**Equus caballus ENO3 (Beta-enolase)**

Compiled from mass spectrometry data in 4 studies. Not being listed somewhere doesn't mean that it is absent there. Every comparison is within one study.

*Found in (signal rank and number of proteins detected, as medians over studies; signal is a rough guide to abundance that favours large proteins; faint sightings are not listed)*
- right ventricle — no. 21 of 4600 (1 study)
- left ventricle — no. 20 of 3600 (2 studies, 13 to 28)
- left atrium — no. 20 of 3100 (3 studies, 17 to 21)
- right atrium — no. 30 of 3900 (2 studies, 22 to 38)
- common digital extensor tendon — no. 1200 of 3800 (1 study)
- superficial digital flexor tendon — no. 1700 of 4600 (1 study)
- deep digital flexor tendon — no. 1700 of 3900 (1 study)

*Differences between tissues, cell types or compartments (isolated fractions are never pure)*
- Equus caballus; superficial digital flexor tendon vs common digital extensor tendon: 1.7-fold lower (n=19)